## Dipeptidyl peptidase 3 (DPP3), Bos taurus

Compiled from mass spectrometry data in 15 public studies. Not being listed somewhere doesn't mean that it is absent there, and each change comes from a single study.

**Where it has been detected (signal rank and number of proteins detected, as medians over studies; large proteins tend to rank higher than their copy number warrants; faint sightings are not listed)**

* rumen epithelium | #310 of 3000 (1 study)
* submandibular gland | #390 of 3100 (1 study)
* kidney | #500 of 5200 (1 study)
* arcuate nucleus | #470 of 4300 (1 study)
* MDBK cells | #410 of 3100 (1 study)
* MDBK cells (Bos taurus with Caprine alphaherpesvirus 1) | #440 of 3100 (1 study)
* endometrial epithelial cells | #410 of 1700 (1 study)
* corpus luteum | #430 of 1700 (1 study)
* testis | #760 of 4400 (1 study)
* peripheral blood lymphocytes | #610 of 1900 (1 study)
* skeletal muscle | #530 of 940 (1 study)
* oocytes | #520 of 840 (1 study)
* cumulus cells | #1000 of 2100 (1 study)
* anterior pituitary | #1500 of 3800 (1 study)
* blastocyst | #1300 of 2300 (1 study)
* sperm | #1400 of 2500 (1 study)